RPS21, 40S ribosomal protein S21, Chlorocebus sabaeus

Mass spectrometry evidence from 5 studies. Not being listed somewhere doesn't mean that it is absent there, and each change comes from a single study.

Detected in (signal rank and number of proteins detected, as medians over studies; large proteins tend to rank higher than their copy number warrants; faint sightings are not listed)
* COS-7 cells | rank 590 of 7900 (1 study)
* Vero E6 cells (Chlorocebus sabaeus with Severe acute respiratory syndrome coronavirus 2) | rank 550 of 4300 (4 studies, 190 to 1300)
* Vero E6 cells | rank 810 of 5100 (2 studies, 210 to 1400)